## RNA-binding post-transcriptional regulator csx1 (csx1), Schizosaccharomyces pombe

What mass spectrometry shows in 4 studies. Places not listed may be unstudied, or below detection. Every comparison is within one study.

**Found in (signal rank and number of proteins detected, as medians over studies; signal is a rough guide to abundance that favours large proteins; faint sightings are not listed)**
- cultured cells | rank 1400 of 3000 (2 studies, 800 to 2000)

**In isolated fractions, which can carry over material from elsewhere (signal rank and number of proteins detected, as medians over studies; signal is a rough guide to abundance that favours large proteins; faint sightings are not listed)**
- cultured cells, culture medium | rank 520 of 2800 (1 study)

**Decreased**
- thiamine (5 h, slp1 repression) vs 0 h, in fission yeast p41-nmt1:slp1 cells grown in EMM: 2x (n=4)